Serum short-chain fatty acids in women with epithelial ovarian cancer compared with healthy women

Short-chain fatty acids such as acetate, butyrate and propionate are produced by gut bacteria as they ferment fibre, with bifidobacteria making mainly acetate, and they influence gut barrier function, inflammation and host metabolism. This study proposed that loss of such bacteria in epithelial ovarian cancer alters these metabolites. Serum from patients with epithelial ovarian cancer and from healthy women was measured with a targeted gas chromatography–mass spectrometry panel.

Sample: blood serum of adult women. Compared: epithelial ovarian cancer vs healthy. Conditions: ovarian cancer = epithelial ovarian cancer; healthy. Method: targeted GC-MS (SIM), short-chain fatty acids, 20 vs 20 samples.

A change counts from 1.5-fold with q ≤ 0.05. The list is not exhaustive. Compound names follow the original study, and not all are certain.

Of 6 compounds compared, none was higher and 4 lower in “ovarian cancer” than in “healthy”.

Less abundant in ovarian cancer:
name,factor,consistent_replicates
Butyric acid,3.6-fold,16/20
Caproic acid,1.9-fold,14/20
Propionic acid,1.6-fold,18/20
Valeric acid,1.6-fold,18/20

Butyric, caproic, propionic and valeric acid were all lower in the patients' serum, with butyrate showing the largest drop, which fits reduced bacterial fermentation in the gut. The values are shares of the measured acids rather than absolute amounts, so these are relative changes. Patients and controls may also differ in diet, age, treatment and fasting state, any of which can shift circulating short-chain fatty acids. Acetic acid, the study's main metabolite of interest, was measured but is not among these values.